== Rattus norvegicus Prpf3 U4/U6 small nuclear ribonucleoprotein Prp3 ==

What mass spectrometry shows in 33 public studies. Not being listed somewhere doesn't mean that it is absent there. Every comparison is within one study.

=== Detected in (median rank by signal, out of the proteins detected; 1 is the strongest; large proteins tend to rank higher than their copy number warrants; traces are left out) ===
  R28 cells — rank 290 of 4200 (1 study)
  heart primordium — rank 750 of 7200 (1 study)
  primitive heart tube — rank 890 of 7100 (1 study)
  INS-1 cells — rank 820 of 5000 (1 study)
  testis — rank 1700 of 5600 (1 study)
  NR8383 cells — rank 1800 of 6000 (1 study)
  cardiomyocytes — rank 1800 of 5500 (1 study)
  INS-1E cells — rank 2400 of 10000 (1 study)
  lung — rank 2100 of 7600 (2 studies, 2100 to 2200)
  RCS cells — rank 1500 of 3400 (1 study)
  spinal cord — rank 2100 of 7100 (1 study)
  neurointermediate lobe of pituitary — rank 2200 of 7400 (2 studies, 2100 to 2300)
  bone marrow mesenchymal stromal cells — rank 2200 of 7300 (1 study)
  thymus — rank 1600 of 3800 (1 study)
  liver — rank 1800 of 4600 (3 studies, 1700 to 3400)
  atrial cardiomyocytes — rank 1900 of 4400 (1 study)
  cerebellum molecular layer — rank 2100 of 5100 (1 study)
  frontal cortex — rank 2500 of 6700 (1 study)
  astrocytes — rank 2000 of 3700 (1 study)
  cortical neurons — rank 2500 of 4700 (1 study)
  cerebellar white matter — rank 2700 of 4900 (1 study)
  skeletal muscle — rank 2300 of 3400 (1 study)
  heart — rank 3200 of 6500 (2 studies, 2300 to 4100)
  cultured neuronal cells — rank 3300 of 6300 (1 study)
  kidney — rank 3600 of 7300 (3 studies, 2500 to 4900)
  hippocampus — rank 3800 of 8000 (3 studies, 3300 to 4000)
  PC12 cells — rank 2700 of 3900 (1 study)
  spermatids — rank 3000 of 4200 (1 study)
  spermatocytes — rank 3000 of 4300 (1 study)
  glomerulus — rank 3700 of 6200 (1 study)

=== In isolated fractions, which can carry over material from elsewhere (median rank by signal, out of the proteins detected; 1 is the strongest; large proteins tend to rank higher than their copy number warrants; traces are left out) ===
  INS-1E cells, nucleus — rank 630 of 9300 (1 study)
  forebrain, nucleus — rank 250 of 850 (1 study)
  INS-1E cells, membranes — rank 2100 of 9300 (1 study)

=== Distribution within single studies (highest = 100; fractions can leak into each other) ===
  fractions of INS-1E cells: nucleus 100, membranes 13, whole 11, cytoplasm 3

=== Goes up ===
  7-day myotubes vs undifferentiated myoblasts, in membrane-enriched fraction of rat L6 myoblast cell line differentiated into myotubes: 1.4x (n=3)

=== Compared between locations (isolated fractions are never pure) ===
  cytoplasm vs total lysate, in Rattus norvegicus INS-1E cells: 4.5x lower (n=3)
  nucleus vs total lysate, in Rattus norvegicus INS-1E cells: 8.3x higher (n=3)
  testis vs kidney, in Rattus norvegicus: 1.8x higher (n=4)